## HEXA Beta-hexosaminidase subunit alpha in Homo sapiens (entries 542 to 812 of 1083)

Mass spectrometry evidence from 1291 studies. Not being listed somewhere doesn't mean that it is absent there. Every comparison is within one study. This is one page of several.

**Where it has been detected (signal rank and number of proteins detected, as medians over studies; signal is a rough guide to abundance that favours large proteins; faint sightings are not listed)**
iPSC-derived neuronal cells: no. 2500 of 7600 (1 study)
bronchial epithelial cells: no. 2000 of 4600 (2 studies, 1700 to 2200)
exocrine pancreas parenchyma: no. 1400 of 2500 (1 study)
HEL92.1.7 cells: no. 2200 of 5800 (1 study)
endothelial cells: no. 1900 of 4300 (1 study)
22Rv1 cells: no. 2100 of 5200 (7 studies, 1800 to 2800)
NCI-H929 cells: no. 2700 of 8500 (1 study)
hepatocytes: no. 1700 of 3500 (7 studies, 1500 to 1800)
left ventricle: no. 2100 of 5000 (5 studies, 1700 to 2600)
transplanted colon organoids: no. 2000 of 4700 (1 study)
MDA-MB-468 cells: no. 2400 of 6700 (3 studies, 1800 to 2800)
A549 cells (Homo sapiens with Influenza B virus): no. 2100 of 5300 (1 study)
HGEK-16 gingival keratinocytes (Homo sapiens with Aggregatibacter aphrophilus): no. 1700 of 3300 (1 study)
neurons: no. 2200 of 5800 (1 study)
HGEK-16 gingival keratinocytes (Homo sapiens with Aggregatibacter aphrophilus with Aggregatibacter actinomycetemcomitans): no. 1700 of 3300 (1 study)
induced neurons: no. 2600 of 7600 (3 studies, 2100 to 3400)
double-positive cells: no. 2200 of 5800 (1 study)
HGEK-16 gingival keratinocytes (Homo sapiens with Aggregatibacter actinomycetemcomitans): no. 1700 of 3300 (1 study)
ovarian clear cell carcinoma cells: no. 2300 of 6100 (1 study)
H226 cells: no. 1700 of 3100 (1 study)
pancreatic tumor stroma: no. 1300 of 1900 (1 study)
thymus: no. 1600 of 3100 (1 study)
1321N1 cells: no. 3100 of 11000 (1 study)
prostate tumor orthograft (Homo sapiens with Mus musculus): no. 1600 of 3000 (1 study)
CD3+ T cells: no. 1700 of 3100 (1 study)
2102Ep cells: no. 1700 of 3200 (1 study)
MKN45 cells: no. 1500 of 2400 (1 study)
MDA-MB-435 cells: no. 1300 of 2000 (1 study)
H9 embryonic stem cells: no. 2000 of 4600 (1 study)
N/TERT keratinocytes: no. 2100 of 4700 (1 study)
epidermis: no. 1500 of 2600 (1 study)
HFFF-TERT fibroblasts: no. 2500 of 6900 (2 studies, 2300 to 2700)
bone marrow mesenchymal progenitor cells: no. 1800 of 3500 (1 study)
intrahepatic cholangiocarcinoma cell lines: no. 1600 of 2700 (1 study)
Huh1 cells: no. 2300 of 5900 (2 studies)
SW1710 cells: no. 1500 of 2500 (1 study)
Burkitt lymphoma tumor: no. 2100 of 4900 (1 study)
glioblastoma stem cells: no. 1600 of 2900 (2 studies, 1500 to 1800)
infrarenal aorta: no. 1500 of 2300 (1 study)
HFFF-TERT fibroblasts (Homo sapiens with human cytomegalovirus): no. 2300 of 5800 (1 study)
skeletal muscle fibers: no. 1700 of 3200 (1 study)
WaGa cells (Homo sapiens with Merkel cell polyomavirus): no. 2000 of 4200 (1 study)
head and neck squamous cell carcinoma tumor: no. 3000 of 9200 (1 study)
RKO cells: no. 2600 of 7000 (5 studies, 1300 to 3400)
iPSC-derived cardiac cells: no. 2600 of 6800 (1 study)
glioma stem cells: no. 2600 of 7000 (3 studies, 2400 to 2600)
SK-OV-3 cells: no. 2200 of 4900 (2 studies, 1800 to 2600)
bone marrow plasma cells: no. 2200 of 4900 (2 studies, 1700 to 2700)
AsPC-1 cells: no. 2100 of 4600 (2 studies, 1600 to 2700)
luminal progenitor cells: no. 2400 of 5800 (1 study)
BLM cells: no. 2700 of 7700 (1 study)
A673 cells: no. 2400 of 5900 (2 studies)
right ventricle myocardium: no. 1600 of 2600 (1 study)
SK-N-BE(2) cells: no. 2600 of 6800 (2 studies)
B cells: no. 1700 of 2900 (3 studies, 240 to 3000)
RD cells: no. 2800 of 7700 (2 studies, 2700 to 2800)
induced pluripotent stem cells: no. 2800 of 7700 (15 studies, middle half 2000 to 3400)
MD55A3 cells: no. 2800 of 7700 (1 study)
H4 neuroglioma cells: no. 1900 of 3500 (1 study)
iPS cells: no. 2000 of 3800 (4 studies, 1700 to 3100)
2-cell embryo: no. 2500 of 6100 (1 study)
anus: no. 1600 of 2600 (1 study)
HFFF-TERT fibroblasts (Homo sapiens with Vaccinia virus): no. 2600 of 6900 (2 studies, 2600 to 2700)
PEO1 cells: no. 2500 of 6300 (1 study)
MO3.13 cells: no. 1800 of 3200 (1 study)
gingival crevicular fluid (Homo sapiens with microbial community): no. 1600 of 2500 (1 study)
H1944 cells: no. 1600 of 2700 (1 study)
DLD-1 cells: no. 2200 of 4600 (7 studies, 2000 to 2900)
white matter: no. 2300 of 5200 (2 studies, 1200 to 3400)
skin organoid epidermis: no. 2700 of 7100 (1 study)
SCaBER cells: no. 2400 of 5400 (1 study)
HPDE cells: no. 1600 of 2500 (1 study)
Merkel cell carcinoma xenograft tumor (Homo sapiens with Mus musculus): no. 3300 of 11000 (1 study)
SW1990 cells: no. 2700 of 7000 (1 study)
melanoma tumor: no. 1700 of 2700 (1 study)
LS174T cells: no. 2500 of 6000 (1 study)
NT2-D1 cells: no. 2300 of 4800 (1 study)
H1792 cells: no. 1700 of 2900 (1 study)
neural progenitor cells: no. 2800 of 7300 (3 studies, 2200 to 4500)
embryoid bodies: no. 2800 of 7200 (1 study)
HEK293T cells (Homo sapiens with Severe acute respiratory syndrome coronavirus 2): no. 2400 of 5200 (1 study)
H4 cells: no. 2300 of 5100 (1 study)
MDA-MB-231 cells: no. 2500 of 5700 (21 studies, middle half 1600 to 2700)
heart: no. 2100 of 4200 (3 studies, 990 to 2500)
memory T cells: no. 2400 of 5500 (1 study)
OV81.2 cells: no. 2800 of 7200 (1 study)
placental villi (Homo sapiens with Zika virus): no. 1900 of 3200 (1 study)
brain organoids (Homo sapiens with Oropouche virus): no. 2400 of 5200 (1 study)
KCNR cells: no. 3100 of 8700 (1 study)
NALM-6 cells: no. 3000 of 8100 (1 study)
pluripotent stem cells: no. 2500 of 5600 (1 study)
HGEK-16 gingival keratinocytes: no. 1900 of 3100 (1 study)
keratinocytes: no. 2100 of 4000 (5 studies, 1800 to 2600)
EA.hy926 cells: no. 3000 of 7900 (2 studies, 2300 to 3600)
ABC-1 cells: no. 1900 of 3300 (1 study)
A-498 cells: no. 2900 of 7400 (1 study)
ERα-CALUX cells: no. 2300 of 4700 (1 study)
cerebral cortex: no. 2500 of 5600 (3 studies, 2400 to 2600)
pancreatic ductal adenocarcinoma xenograft (Homo sapiens with Mus musculus): no. 1800 of 2800 (1 study)
ACH-3P cells: no. 1700 of 2600 (1 study)
PeTa cells: no. 2100 of 3700 (1 study)
SK-MEL-147 cells: no. 3100 of 8000 (1 study)
ALL-SIL cells: no. 2000 of 3300 (1 study)
trophectoderm-like cells: no. 3200 of 8600 (1 study)
OVSAHO cells: no. 2500 of 5000 (1 study)
SNU-423 cells: no. 2900 of 6600 (1 study)
OVCAR-8 cells: no. 2800 of 6300 (2 studies, 2600 to 3000)
lung microvascular endothelial cells: no. 2400 of 4600 (1 study)
right atrial appendage: no. 2200 of 3900 (1 study)
Mast97 cells: no. 3300 of 8700 (1 study)
HCT116 cells: no. 2800 of 6300 (21 studies, middle half 2400 to 3200)
HMy2.C1R cells: no. 3100 of 7700 (1 study)
OECM-1 cells: no. 2900 of 6700 (1 study)
HaCaT cells (Homo sapiens with Human alphaherpesvirus 1): no. 2700 of 5800 (1 study)
trophectoderm stem cells: no. 2000 of 3000 (1 study)
HSB-2 cells: no. 2100 of 3300 (1 study)
intracellular in epithelial cells (Pseudomonas aeruginosa with Homo sapiens): no. 2400 of 4200 (1 study)
craniopharyngioma: no. 2200 of 3600 (1 study)
kidney organoids: no. 2200 of 3800 (2 studies, 2000 to 2500)
SKOV3-IP1 cells: no. 2900 of 6300 (1 study)
right atrium: no. 2700 of 5300 (1 study)
NCI-H838 cells: no. 2100 of 3100 (1 study)
frontal cortex: no. 2700 of 5500 (2 studies, 1800 to 3700)
SCC13 cells: no. 2400 of 4400 (1 study)
naive T cells: no. 2700 of 5400 (1 study)
NLF cells: no. 2200 of 3600 (1 study)
OCI-AML3 cells: no. 2500 of 4300 (3 studies, 1500 to 2500)
muscle-tendon tissue: no. 2100 of 3000 (1 study)
HCC1937 cells: no. 2400 of 4100 (1 study)
PEER cells: no. 2200 of 3400 (1 study)
platelets: no. 2300 of 3500 (4 studies, 1100 to 2400)
glioblastoma tumor: no. 2100 of 3100 (1 study)
ES-2 cells: no. 2700 of 4800 (1 study)
monocyte-derived mature dendritic cells (Homo sapiens with Human alphaherpesvirus 2): no. 2400 of 3900 (1 study)
mature monocyte-derived dendritic cells (Homo sapiens with human herpesvirus 1): no. 2400 of 3800 (1 study)
left atrium: no. 2800 of 5300 (1 study)
SCC-25 cells: no. 2200 of 3300 (1 study)
MOLT-4 cells: no. 2900 of 5600 (2 studies, 2800 to 3000)
adipose-derived stem cells: no. 2100 of 3100 (1 study)
PSN1 cells: no. 3700 of 8900 (1 study)
intermediate monocytes: no. 2500 of 4100 (1 study)
paraganglioma: no. 2300 of 3500 (1 study)
low-grade serous ovarian carcinoma cell lines: no. 2900 of 5500 (1 study)
monocyte-derived mature dendritic cells (Homo sapiens with Human alphaherpesvirus 1): no. 2500 of 3900 (1 study)
iPSC-derived cardioids: no. 2700 of 4600 (1 study)
brain: no. 3000 of 5700 (2 studies, 2600 to 3300)
A375R cells: no. 3000 of 5600 (1 study)
LOUCY cells: no. 2400 of 3600 (1 study)
naive pluripotent stem cells: no. 2600 of 4300 (1 study)
mature monocyte-derived dendritic cells: no. 2500 of 3800 (1 study)
monocyte-derived mature dendritic cells: no. 2500 of 3900 (1 study)
prefrontal cortex: no. 2900 of 5100 (2 studies, 1100 to 4600)
NCI-H1975 cells: no. 3600 of 7900 (1 study)
renal proximal tubular epithelial cells (Homo sapiens with BK polyomavirus): no. 3500 of 7500 (1 study)
SK-N-BE(2)-C cells: no. 2800 of 4700 (1 study)
renal proximal tubular epithelial cells: no. 3500 of 7500 (1 study)
nasal mucosa: no. 2600 of 4000 (1 study)
bladder cancer cell lines: no. 3000 of 4900 (1 study)
MAST109 cells: no. 4000 of 8700 (1 study)
telencephalic organoids: no. 3300 of 5900 (1 study)
iPSC-derived cardiomyocyte differentiation culture: no. 2900 of 4400 (1 study)
BeWo b30 cells: no. 2800 of 4000 (1 study)
D283 Med cells: no. 4300 of 9600 (1 study)
143B cells: no. 3000 of 4500 (1 study)
GAMG cells: no. 3700 of 7000 (2 studies, 2500 to 4900)
LM2 cells: no. 3800 of 7400 (1 study)
PC-3 cells: no. 3200 of 5100 (2 studies, 1200 to 5200)
substantia nigra: no. 3300 of 5200 (1 study)
LM3 cells: no. 3300 of 5300 (1 study)
VL-17A cells: no. 3700 of 6100 (1 study)
Ewing sarcoma xenograft tumors (Homo sapiens with Mus musculus): no. 3600 of 5600 (1 study)
COR-L24 cells: no. 4500 of 8500 (1 study)
Ramos cells: no. 4000 of 6600 (1 study)
colon cancer cells: no. 3800 of 6100 (1 study)
DKFZ-BT40 cells: no. 3900 of 5600 (1 study)
cultured breast cell line: no. 4400 of 6900 (1 study)
MFM223 and MDA-MB-231 cells: no. 4500 of 6900 (1 study)

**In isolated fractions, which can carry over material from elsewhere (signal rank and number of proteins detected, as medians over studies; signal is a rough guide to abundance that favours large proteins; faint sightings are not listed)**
HEK293T cells, lysosomes: no. 5 of 2700 (1 study)
K562 cells, lysosomes: no. 20 of 3700 (1 study)
A549 cells, late endosomes (Homo sapiens with Influenza A virus): no. 34 of 7200 (1 study)
IMR-90 cells, lysosomes: no. 50 of 1300 (1 study)
H3255 cells, culture medium: no. 45 of 840 (1 study)
Capan-2 cells, culture medium: no. 41 of 560 (1 study)
LS1034 cells, culture medium: no. 130 of 5700 (1 study)
RKO cells, culture medium: no. 86 of 2200 (1 study)
H1975 cells, culture medium: no. 60 of 640 (1 study)
HCC4018 cells, culture medium: no. 91 of 1500 (1 study)
A549 cells, early endosomes (Homo sapiens with Influenza A virus): no. 210 of 7400 (1 study)
HCC4011 cells, culture medium: no. 72 of 850 (1 study)
metastatic melanoma tissue, extracellular vesicles: no. 210 of 6000 (1 study)
DiFi cells, supermeres: no. 89 of 1100 (2 studies, 69 to 110)
K562 cells, lysosomal insoluble fraction: no. 160 of 3600 (1 study)
HEK293 cells, culture medium: no. 100 of 1300 (1 study)
LN-229 cells, culture medium: no. 44 of 200 (1 study)
KM12L4a cells, culture medium: no. 170 of 2700 (1 study)
nasal epithelial cells, mucus: no. 210 of 4000 (1 study)
MDA-MB-231 cells, culture medium: no. 180 of 2700 (3 studies, 110 to 250)
HT-29 cells, culture medium: no. 160 of 2200 (1 study)
MHCC97L cells, culture medium: no. 120 of 1100 (1 study)
HEK293T cells, culture medium: no. 140 of 1600 (1 study)
PANC-1 cells, culture medium: no. 150 of 1600 (3 studies, 35 to 400)
COLO 205 cells, culture medium: no. 180 of 2200 (1 study)
adipose-derived mesenchymal stromal cells, culture medium: no. 230 of 3700 (2 studies, 88 to 370)
engineered vascular tissue, soluble extract: no. 360 of 8100 (1 study)
SUIT-2 cells, culture medium: no. 170 of 1900 (1 study)
bronchial epithelial cells, mucus: no. 250 of 4000 (1 study)
BxPC-3 cells, culture medium: no. 200 of 2600 (1 study)
A549 cells, culture medium: no. 220 of 2900 (2 studies, 160 to 280)
A431 cells, culture medium: no. 140 of 1100 (1 study)
HaCaT cells, culture medium: no. 140 of 1100 (1 study)
LoVo cells, culture medium: no. 200 of 2100 (1 study)
pancreatic ductal adenocarcinoma cells, secretome: no. 250 of 3100 (1 study)
colorectal cancer organoids, culture medium: no. 280 of 3700 (1 study)
K562 cells, mitochondria insoluble fraction: no. 240 of 2700 (1 study)
adipose-derived stem cells, culture medium: no. 130 of 700 (1 study)
adipocytes, culture medium: no. 200 of 1600 (1 study)
endometrial stromal cells, culture medium: no. 130 of 620 (1 study)
HCC4006 cells, culture medium: no. 160 of 850 (1 study)
AsPC-1 cells, culture medium: no. 200 of 1300 (1 study)
Caco-2 cells, culture medium: no. 250 of 2200 (1 study)
MIA PaCa-2 cells, culture medium: no. 290 of 2500 (3 studies, 50 to 350)
engineered vascular tissue, ECM-enriched extract (guanidine): no. 530 of 7800 (1 study)
WI-26 fibroblasts, culture medium: no. 270 of 2000 (1 study)
OMM2.5 cells, extracellular vesicles: no. 240 of 1600 (1 study)
pancreatic stellate cells, culture medium: no. 210 of 1100 (1 study)
myotubes, culture medium: no. 330 of 2500 (1 study)
pancreatic cancer cell lines, culture medium: no. 360 of 2900 (2 studies, 110 to 600)
HNSCC cell lines, culture medium: no. 360 of 3000 (1 study)
seminal plasma, extracellular vesicles: no. 180 of 720 (1 study)
mesenchymal stromal cells, extracellular vesicles: no. 320 of 2200 (1 study)
bronchoalveolar lavage fluid, depleted of abundant proteins: no. 290 of 1700 (1 study)
keratinocytes, culture medium: no. 270 of 1400 (2 studies, 200 to 340)
K562 cells, mitochondria soluble fraction: no. 340 of 2200 (1 study)
HEK293F cells, microsomes: no. 430 of 3500 (1 study)
SW480 cells, culture medium: no. 460 of 3700 (2 studies, 440 to 480)
iPSC-derived astrocytes, culture medium: no. 430 of 3100 (1 study)
angular gyrus, sarkosyl-insoluble fraction: no. 490 of 4000 (1 study)
MDA-MB-468 cells, culture medium: no. 400 of 2400 (1 study)
cerebrospinal fluid, extracellular vesicles: no. 290 of 1300 (1 study)
3D bone model, culture medium: no. 390 of 2300 (1 study)
JEG-3 cells, extracellular vesicles (Homo sapiens with Zika virus): no. 340 of 1600 (1 study)
RPMI 8226 cells, cell surface: no. 420 of 2400 (1 study)
fibroblasts, culture medium: no. 330 of 1300 (1 study)
HBEC34-KT cells, culture medium: no. 640 of 5000 (1 study)
AMO-1 cells, cell surface: no. 530 of 3400 (1 study)
NCI-H2081 cells, culture medium: no. 340 of 1400 (1 study)
urine, extracellular vesicles: no. 380 of 1700 (2 studies, 170 to 600)
SW1573 cells, culture medium: no. 290 of 970 (1 study)
stem cells from human exfoliated deciduous teeth, culture medium: no. 430 of 2100 (1 study)
colorectal cancer cell lines, culture medium: no. 600 of 4100 (1 study)
PLB-985 cells, extracellular vesicles: no. 370 of 1500 (1 study)
glioblastoma cells, culture medium: no. 460 of 2300 (2 studies, 380 to 550)
breast cancer cell lines, culture medium: no. 370 of 1500 (1 study)
blood plasma, depleted of abundant proteins: no. 490 of 2600 (2 studies, 420 to 560)
fibroblasts, organelles: no. 800 of 6700 (1 study)
dental pulp stem cells, culture medium: no. 470 of 2300 (1 study)
HPDE cells, culture medium: no. 440 of 2000 (1 study)
H2228 cells, culture medium: no. 360 of 1300 (1 study)
cerebrospinal fluid, bead-enriched fraction: no. 380 of 1500 (1 study)
ASC52telo cells, extracellular vesicles: no. 610 of 3700 (1 study)
HT-29 cells, extracellular vesicles: no. 490 of 2300 (1 study)
HEK293 cells, mitochondria: no. 750 of 5200 (4 studies, 690 to 1600)
lung cancer cell lines, culture medium: no. 680 of 4100 (1 study)
HEK293T cells, REEP5-positive ER membrane vesicles: no. 640 of 3700 (1 study)
MCF-7 cells, extracellular vesicles: no. 500 of 2300 (2 studies, 390 to 620)
U2OS cells, mitochondrial membranes: no. 630 of 3600 (1 study)
PLB-985 cells, extracellular vesicles (Homo sapiens with Aspergillus fumigatus): no. 420 of 1500 (1 study)
HEK293T cells, SEC61b-positive ER membrane vesicles: no. 440 of 1700 (1 study)
JEG-3 cells, extracellular vesicles: no. 430 of 1600 (1 study)
DiFi cells, extracellular nanoparticles: no. 390 of 1300 (1 study)
bone marrow mesenchymal stromal cells, culture medium: no. 480 of 1900 (1 study)